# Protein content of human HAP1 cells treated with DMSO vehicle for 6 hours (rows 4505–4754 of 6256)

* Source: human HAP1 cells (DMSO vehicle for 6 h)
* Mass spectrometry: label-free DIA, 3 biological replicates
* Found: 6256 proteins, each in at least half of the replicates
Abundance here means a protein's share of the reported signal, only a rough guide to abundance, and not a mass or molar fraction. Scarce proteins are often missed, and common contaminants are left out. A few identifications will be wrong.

gene,accession,protein_name,abundance (ppm)
TIMM10,P62072,Mitochondrial import inner membrane translocase subunit Tim10,18
ACTR6,Q9GZN1,Actin-related protein 6,18
PYROXD1,Q8WU10,Pyridine nucleotide-disulfide oxidoreductase domain-containing protein 1,18
MPP2,Q14168,MAGUK p55 subfamily member 2,18
ANK3,Q12955,Ankyrin-3,18
DSN1,Q9H410,Kinetochore-associated protein DSN1 homolog,18
KLHL18,O94889,Kelch-like protein 18,18
NOTCH2,Q04721,Neurogenic locus notch homolog protein 2,18
PARD3,Q8TEW0,Partitioning defective 3 homolog,18
ITPRID2,P28290,Protein ITPRID2,18
SETDB1,Q15047,Histone-lysine N-methyltransferase SETDB1,18
TBK1,Q9UHD2,Serine/threonine-protein kinase TBK1,18
ARHGAP35,Q9NRY4,Rho GTPase-activating protein 35,18
L3MBTL2,Q969R5,Lethal(3)malignant brain tumor-like protein 2,18
MAPK12,P53778,Mitogen-activated protein kinase 12,18
SAMD4B,Q5PRF9,Protein Smaug homolog 2,18
WDR7,Q9Y4E6,WD repeat-containing protein 7,18
MTMR3,Q13615,"Phosphatidylinositol-3,5-bisphosphate 3-phosphatase MTMR3",18
HYCC1/HYCC2,Q9BYI3,Hyccin,18
RCE1,Q9Y256,CAAX prenyl protease 2,18
LMBR1,Q8WVP7,Limb region 1 protein homolog,18
PLCD1,P51178,"1-phosphatidylinositol 4,5-bisphosphate phosphodiesterase delta-1",18
SH3BP1/BARGIN,Q9Y3L3,SH3 domain-binding protein 1,18
RIPK1,Q13546,Receptor-interacting serine/threonine-protein kinase 1,18
UBIAD1,Q9Y5Z9,UbiA prenyltransferase domain-containing protein 1,18
ZFAND1,Q8TCF1,AN1-type zinc finger protein 1,18
VTI1A,Q96AJ9,Vesicle transport through interaction with t-SNAREs homolog 1A,18
PBX2,P40425,Pre-B-cell leukemia transcription factor 2,17
ARMH3,Q5T2E6,Armadillo-like helical domain-containing protein 3,17
QTRT2,Q9H974,Queuine tRNA-ribosyltransferase accessory subunit 2,17
ATP13A3,Q9H7F0,Polyamine-transporting ATPase 13A3,17
DYNC2H1,Q8NCM8,Cytoplasmic dynein 2 heavy chain 1,17
ESPL1,Q14674,Separin,17
MALT1,Q9UDY8,Mucosa-associated lymphoid tissue lymphoma translocation protein 1,17
GRB10,Q13322,Growth factor receptor-bound protein 10,17
CD46,P15529,Membrane cofactor protein,17
FHL3,Q13643,Four and a half LIM domains protein 3,17
RFLNB,Q8N5W9,Refilin-B,17
ULBP1,Q9BZM6,UL16-binding protein 1,17
TPD52L1,Q16890,Tumor protein D53,17
LRRFIP2,Q9Y608,Leucine-rich repeat flightless-interacting protein 2,17
ISG20L2,Q9H9L3,Interferon-stimulated 20 kDa exonuclease-like 2,17
QPCTL,Q9NXS2,Glutaminyl-peptide cyclotransferase-like protein,17
PRMT7,Q9NVM4,Protein arginine N-methyltransferase 7,17
MIF4GD,A9UHW6,MIF4G domain-containing protein,17
ERCC4,Q92889,DNA repair endonuclease XPF,17
WDR54,Q9H977,WD repeat-containing protein 54,17
HPS3,Q969F9,BLOC-2 complex member HPS3,17
CCDC93,Q567U6,Coiled-coil domain-containing protein 93,17
CENPM,Q9NSP4,Centromere protein M,17
PPM1E,Q8WY54,Protein phosphatase 1E,17
PAXIP1,Q6ZW49,PAX-interacting protein 1,17
RNASET2,O00584,Ribonuclease T2,17
PSRC1,Q6PGN9,Proline/serine-rich coiled-coil protein 1,17
ACBD6,Q9BR61,Acyl-CoA-binding domain-containing protein 6,17
INTS10,Q9NVR2,Integrator complex subunit 10,17
TAF5,Q15542,Transcription initiation factor TFIID subunit 5,17
PALM3,A6NDB9,Paralemmin-3,17
RBM45,Q8IUH3,RNA-binding protein 45,17
COG6,Q9Y2V7,Conserved oligomeric Golgi complex subunit 6,17
UQCC3,Q6UW78,Ubiquinol-cytochrome-c reductase complex assembly factor 3,17
MASTL,Q96GX5,Serine/threonine-protein kinase greatwall,17
SH3KBP1,Q96B97,SH3 domain-containing kinase-binding protein 1,17
PARL,Q9H300,"Presenilin-associated rhomboid-like protein, mitochondrial",17
RAB22A/RAB31,Q9UL26,Ras-related protein Rab-22A,17
POLR3G,O15318,DNA-directed RNA polymerase III subunit RPC7,17
MAN2B1,O00754,Lysosomal alpha-mannosidase,17
INTS6,Q9UL03,Integrator complex subunit 6,17
TRIM2,Q9C040,Tripartite motif-containing protein 2,17
PI4KB,Q9UBF8,Phosphatidylinositol 4-kinase beta,17
DGAT1,O75907,Diacylglycerol O-acyltransferase 1,17
CTNNAL1,Q9UBT7,Alpha-catulin,17
PTEN,P60484,"Phosphatidylinositol 3,4,5-trisphosphate 3-phosphatase and dual-specificity protein phosphatase PTEN",17
ATP2B4,P23634,Plasma membrane calcium-transporting ATPase 4,17
GID8,Q9NWU2,Glucose-induced degradation protein 8 homolog,17
NEO1,Q92859,Neogenin,17
CYTH2/CYTH1/CYTH3,Q99418,Cytohesin-2,17
MTFR1,Q15390,Mitochondrial fission regulator 1,17
CHD2,O14647,Chromodomain-helicase-DNA-binding protein 2,17
HDAC8,Q9BY41,Histone deacetylase 8,17
CD59,P13987,CD59 glycoprotein,17
ATE1,O95260,Arginyl-tRNA--protein transferase 1,17
COG5,Q9UP83,Conserved oligomeric Golgi complex subunit 5,17
ABCD4,O14678,Lysosomal cobalamin transporter ABCD4,17
TFB2M,Q9H5Q4,"Dimethyladenosine transferase 2, mitochondrial",17
HEATR5A,Q86XA9,HEAT repeat-containing protein 5A,17
PTGR3,Q8N4Q0,Prostaglandin reductase 3,17
PPCS,Q9HAB8,Phosphopantothenate--cysteine ligase,17
SH3BP4,Q9P0V3,SH3 domain-binding protein 4,17
CYP20A1,Q6UW02,Cytochrome P450 20A1,17
FBXO6,Q9NRD1,F-box only protein 6,17
DHX32,Q7L7V1,Putative pre-mRNA-splicing factor ATP-dependent RNA helicase DHX32,17
PRXL2A,Q9BRX8,Peroxiredoxin-like 2A,17
HJURP,Q8NCD3,Holliday junction recognition protein,17
FNBP1L,Q5T0N5,Formin-binding protein 1-like,17
PLEKHF2,Q9H8W4,Pleckstrin homology domain-containing family F member 2,17
MTR,Q99707,Methionine synthase,17
TMLHE,Q9NVH6,"Trimethyllysine dioxygenase, mitochondrial",17
EZH2,Q15910,Histone-lysine N-methyltransferase EZH2,17
L3MBTL3,Q96JM7,Lethal(3)malignant brain tumor-like protein 3,17
APC,P25054,Adenomatous polyposis coli protein,17
CEP76,Q8TAP6,Centrosomal protein of 76 kDa,17
MB21D2,Q8IYB1,Nucleotidyltransferase MB21D2,17
DPH1,Q9BZG8,2-(3-amino-3-carboxypropyl)histidine synthase subunit 1,17
ARFGEF2,Q9Y6D5,Brefeldin A-inhibited guanine nucleotide-exchange protein 2,17
CDCA3,Q99618,Cell division cycle-associated protein 3,17
CDC7,O00311,Cell division cycle 7-related protein kinase,17
NOA1,Q8NC60,Nitric oxide-associated protein 1,17
TRPM4,Q8TD43,Transient receptor potential cation channel subfamily M member 4,17
DLGAP4,Q9Y2H0,Disks large-associated protein 4,17
COX18,Q8N8Q8,"Cytochrome c oxidase assembly protein COX18, mitochondrial",17
MTARC1,Q5VT66,Mitochondrial amidoxime-reducing component 1,17
TBC1D8B,Q0IIM8,TBC1 domain family member 8B,17
OBI1,Q5W0B1,ORC ubiquitin ligase 1,17
TP53I3,Q53FA7,Quinone oxidoreductase PIG3,17
GPRC5B,Q9NZH0,G-protein coupled receptor family C group 5 member B,17
TMED1,Q13445,Transmembrane emp24 domain-containing protein 1,17
TLK2,Q86UE8,Serine/threonine-protein kinase tousled-like 2,17
ERMN,Q8TAM6,Ermin,17
SLC44A1,Q8WWI5,Choline transporter-like protein 1,17
MED6,O75586,Mediator of RNA polymerase II transcription subunit 6,17
AVL9,Q8NBF6,Late secretory pathway protein AVL9 homolog,17
PGM2L1,Q6PCE3,"Glucose 1,6-bisphosphate synthase",17
ITSN1,Q15811,Intersectin-1,17
POMGNT2,Q8NAT1,"Protein O-linked-mannose beta-1,4-N-acetylglucosaminyltransferase 2",17
TBL1X,O60907,F-box-like/WD repeat-containing protein TBL1X,17
RNF213,Q63HN8,E3 ubiquitin-protein ligase RNF213,17
NOM1,Q5C9Z4,Nucleolar MIF4G domain-containing protein 1,17
ABL2,P42684,Tyrosine-protein kinase ABL2,17
SPTY2D1,Q68D10,Protein SPT2 homolog,17
C19orf47,Q8N9M1,Uncharacterized protein C19orf47,17
SMIM12,Q96EX1,Small integral membrane protein 12,17
DSCC1,Q9BVC3,Sister chromatid cohesion protein DCC1,17
MT-ND2,P03891,NADH-ubiquinone oxidoreductase chain 2,17
CA8,P35219,Carbonic anhydrase-related protein,16
GULP1,Q9UBP9,PTB domain-containing engulfment adapter protein 1,16
ZNF618,Q5T7W0,Zinc finger protein 618,16
ULK3,Q6PHR2,Serine/threonine-protein kinase ULK3,16
ZFAND5,O76080,AN1-type zinc finger protein 5,16
TM9SF1,O15321,Transmembrane 9 superfamily member 1,16
GRPEL2,Q8TAA5,"GrpE protein homolog 2, mitochondrial",16
SLC7A2,P52569,Cationic amino acid transporter 2,16
FAM107B,Q9H098,Protein FAM107B,16
KMT2A,Q03164,Histone-lysine N-methyltransferase 2A,16
SEC22A,Q96IW7,Vesicle-trafficking protein SEC22a,16
ASAP3,Q8TDY4,"Arf-GAP with SH3 domain, ANK repeat and PH domain-containing protein 3",16
STAM2,O75886,Signal transducing adapter molecule 2,16
EPS8,Q12929,Epidermal growth factor receptor kinase substrate 8,16
SLC30A5,Q8TAD4,Proton-coupled zinc antiporter SLC30A5,16
CNPY3,Q9BT09,Protein canopy homolog 3,16
CDK5RAP1,Q96SZ6,Mitochondrial tRNA methylthiotransferase CDK5RAP1,16
SGF29,Q96ES7,SAGA-associated factor 29,16
FKBP7,Q9Y680,Peptidyl-prolyl cis-trans isomerase FKBP7,16
ZNF277,Q9NRM2,Zinc finger protein 277,16
SERGEF,Q9UGK8,Secretion-regulating guanine nucleotide exchange factor,16
HPS6,Q86YV9,BLOC-2 complex member HPS6,16
WDR13,Q9H1Z4,WD repeat-containing protein 13,16
CRYL1,Q9Y2S2,Lambda-crystallin homolog,16
PNKP,Q96T60,Bifunctional polynucleotide phosphatase/kinase,16
BAG5,Q9UL15,BAG family molecular chaperone regulator 5,16
SRP19,P09132,Signal recognition particle 19 kDa protein,16
MRPL57,Q9BQC6,Large ribosomal subunit protein mL63,16
MIDEAS,Q6PJG2,Mitotic deacetylase-associated SANT domain protein,16
ZWINT,O95229,Outer kinetochore KNL1 complex subunit ZWINT,16
RB1CC1,Q8TDY2,RB1-inducible coiled-coil protein 1,16
FAM177A1,Q8N128,Protein FAM177A1,16
DNAJB14,Q8TBM8,DnaJ homolog subfamily B member 14,16
TSEN54,Q7Z6J9,tRNA-splicing endonuclease subunit Sen54,16
COG2,Q14746,Conserved oligomeric Golgi complex subunit 2,16
ZFP82/ZFP30,Q8N141,Zinc finger protein 82 homolog,16
ITFG1,Q8TB96,T-cell immunomodulatory protein,16
PHC2,Q8IXK0,Polyhomeotic-like protein 2,16
CSNK1G3,Q9Y6M4,Casein kinase I isoform gamma-3,16
PLIN2,Q99541,Perilipin-2,16
MCCC1,Q96RQ3,"Methylcrotonoyl-CoA carboxylase subunit alpha, mitochondrial",16
BLOC1S2,Q6QNY1,Biogenesis of lysosome-related organelles complex 1 subunit 2,16
SNX18,Q96RF0,Sorting nexin-18,16
BRD8,Q9H0E9,Bromodomain-containing protein 8,16
YJU2,Q9BW85,Splicing factor YJU2,16
MECR,Q9BV79,"Enoyl-[acyl-carrier-protein] reductase, mitochondrial",16
GALNT1,Q10472,Polypeptide N-acetylgalactosaminyltransferase 1,16
TCF7L2/TCF7/LEF1/…,Q9NQB0,Transcription factor 7-like 2,16
TUBGCP5,Q96RT8,Gamma-tubulin complex component 5,16
IKBKG,Q9Y6K9,NF-kappa-B essential modulator,16
DFFB,O76075,DNA fragmentation factor subunit beta,16
KIF1B,O60333,Kinesin-like protein KIF1B,16
UNC119,Q13432,Protein unc-119 homolog A,16
PPP2R2D,Q66LE6,Serine/threonine-protein phosphatase 2A 55 kDa regulatory subunit B delta isoform,16
STAT5B,P51692,Signal transducer and activator of transcription 5B,16
MEIS1,O00470,Homeobox protein Meis1,16
NOMO3/NOMO2,P69849,BOS complex subunit NOMO3,16
UBE2J1,Q9Y385,Ubiquitin-conjugating enzyme E2 J1,16
VPS50,Q96JG6,Syndetin,16
RFK,Q969G6,Riboflavin kinase,16
AVEN,Q9NQS1,Cell death regulator Aven,16
MPV17L2,Q567V2,Mpv17-like protein 2,16
PRDM10,Q9NQV6,PR domain zinc finger protein 10,16
METTL15,A6NJ78,12S rRNA N(4)-cytidine methyltransferase METTL15,16
AFF4,Q9UHB7,AF4/FMR2 family member 4,16
USP32,Q8NFA0,Ubiquitin carboxyl-terminal hydrolase 32,16
RIPK2,O43353,Receptor-interacting serine/threonine-protein kinase 2,16
QSER1,Q2KHR3,Glutamine and serine-rich protein 1,16
IGSF8,Q969P0,Immunoglobulin superfamily member 8,16
SEPTIN5,Q99719,Septin-5,16
RING1,Q06587,E3 ubiquitin-protein ligase RING1,16
WDCP,Q9H6R7,WD repeat and coiled-coil-containing protein,16
CENPB,P07199,Major centromere autoantigen B,16
SMTN,P53814,Smoothelin,16
RNF170,Q96K19,E3 ubiquitin-protein ligase RNF170,16
RRP36,Q96EU6,Ribosomal RNA processing protein 36 homolog,16
TAF7,Q15545,Transcription initiation factor TFIID subunit 7,16
CEP192,Q8TEP8,Centrosomal protein of 192 kDa,16
ANKRD28,O15084,Serine/threonine-protein phosphatase 6 regulatory ankyrin repeat subunit A,16
OTUD4,Q01804,OTU domain-containing protein 4,16
ESS2,Q96DF8,Splicing factor ESS-2 homolog,16
RERE,Q9P2R6,Arginine-glutamic acid dipeptide repeats protein,16
MID1,O15344,E3 ubiquitin-protein ligase Midline-1,16
ARHGEF10,O15013,Rho guanine nucleotide exchange factor 10,16
MCM3AP,O60318,Germinal-center associated nuclear protein,16
NDE1,Q9NXR1,Nuclear distribution protein nudE homolog 1,16
PTPRA,P18433,Receptor-type tyrosine-protein phosphatase alpha,16
SPECC1L,Q69YQ0,Cytospin-A,16
UNC93B1,Q9H1C4,Protein unc-93 homolog B1,16
GSTCD,Q8NEC7,Glutathione S-transferase C-terminal domain-containing protein,16
HIGD1A,Q9Y241,"HIG1 domain family member 1A, mitochondrial",16
TDRKH,Q9Y2W6,Tudor and KH domain-containing protein,16
NEK6,Q9HC98,Serine/threonine-protein kinase Nek6,16
XYLB,O75191,Xylulose kinase,16
METTL17,Q9H7H0,"Ribosome assembly protein METTL17, mitochondrial",16
UBAP1,Q9NZ09,Ubiquitin-associated protein 1,16
SEC61A2,Q9H9S3,Protein transport protein Sec61 subunit alpha isoform 2,16
SSH3,Q8TE77,Protein phosphatase Slingshot homolog 3,16
CEP44,Q9C0F1,Centrosomal protein of 44 kDa,15
GHDC,Q8N2G8,GH3 domain-containing protein,15
POLB,P06746,DNA polymerase beta,15
TMCC3,Q9ULS5,Transmembrane and coiled-coil domain protein 3,15
CLN6,Q9NWW5,Ceroid-lipofuscinosis neuronal protein 6,15
CACUL1,Q86Y37,CDK2-associated and cullin domain-containing protein 1,15
RALGAPB,Q86X10,Ral GTPase-activating protein subunit beta,15
XPC,Q01831,DNA repair protein complementing XP-C cells,15
NOPCHAP1,Q8N5I9,NOP protein chaperone 1,15
NDUFB8,O95169,"NADH dehydrogenase [ubiquinone] 1 beta subcomplex subunit 8, mitochondrial",15
KCTD2,Q14681,BTB/POZ domain-containing protein KCTD2,15
VPS72,Q15906,Vacuolar protein sorting-associated protein 72 homolog,15
KCT2,Q8NC54,Keratinocyte-associated transmembrane protein 2,15
ATP6V1F,Q16864,V-type proton ATPase subunit F,15
SLC25A32,Q9H2D1,Solute carrier family 25 member 32,15
TEFM,Q96QE5,"Transcription elongation factor, mitochondrial",15
MCRIP1,C9JLW8,Mapk-regulated corepressor-interacting protein 1,15
AMZ2,Q86W34,Archaemetzincin-2,15